Chlorocebus sabaeus VPS11 – Vacuolar protein sorting-associated protein 11 homolog [A0A0D9S3R5]

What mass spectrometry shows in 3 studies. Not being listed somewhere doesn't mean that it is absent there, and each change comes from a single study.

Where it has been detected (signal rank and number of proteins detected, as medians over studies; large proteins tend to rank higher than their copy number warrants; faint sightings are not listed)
COS-7 cells: rank 2600 of 7900 (1 study)
Vero E6 cells: rank 2600 of 5100 (2 studies, 2100 to 3000)
Vero E6 cells (Chlorocebus sabaeus with Severe acute respiratory syndrome coronavirus 2): rank 2800 of 5200 (2 studies, 2300 to 3200)